# DSec61alpha (Sec61alpha) in Drosophila melanogaster [Q8STG9]

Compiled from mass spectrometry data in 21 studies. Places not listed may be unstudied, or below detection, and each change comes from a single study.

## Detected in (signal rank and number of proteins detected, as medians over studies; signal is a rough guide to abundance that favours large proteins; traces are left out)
- prepupa  #230 of 6900 (1 study)
- S2 cells (Drosophila melanogaster with Cricket paralysis virus)  #48 of 150 (1 study)
- larva  #360 of 5100 (2 studies, 220 to 500)
- midgut  #200 of 1400 (3 studies, 130 to 800)
- male accessory gland  #250 of 1500 (1 study)
- trachea  #190 of 700 (1 study)
- whole body  #440 of 3100 (3 studies, 200 to 620)
- flight muscle  #440 of 2200 (1 study)
- head  #860 of 5300 (3 studies, 630 to 920)
- S2R+ cells  #940 of 4200 (1 study)
- testis  #1300 of 5700 (1 study)

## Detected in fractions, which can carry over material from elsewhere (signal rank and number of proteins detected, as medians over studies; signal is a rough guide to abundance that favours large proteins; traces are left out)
- Kc167 cells, nucleus  #96 of 3600 (1 study)
- S2 cells, lipid droplets  #140 of 4100 (1 study)
- embryo, nucleus  #180 of 3600 (1 study)
- L2-4 cells, soluble nuclear extract  #260 of 3800 (1 study)
- L2-4 cells, final pellet  #250 of 3300 (1 study)
- L2-4 cells, membranes  #310 of 3900 (1 study)
- L2-4 cells, chromatin  #630 of 3400 (1 study)
- L2-4 cells, cytoplasm  #810 of 3300 (1 study)

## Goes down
- POLγ exonuclease-deficient mtDNA mutator vs tamas wild-type control, in fat body of third instar Drosophila melanogaster larvae: 1.8× (n=4)
- P. entomophila infection (16 h) vs uninfected, in dissected guts of adult female Drosophila melanogaster: 1.6× (n=5)

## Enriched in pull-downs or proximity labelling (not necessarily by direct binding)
- Golgi Mgat2-TurboID vs cytosolic V5-TurboID labeling, in NeutrAvidin pull-downs of biotinylated proteins from fat body of Drosophila melanogaster larvae 6 h after wing imaginal disc ablation: 2.4× (n=3)
- Myc-GFP-Hakai short pull-down vs Myc-GFP alone, in GFP-trap pull-downs from Drosophila S2R+ cells: 2.3× (n=2)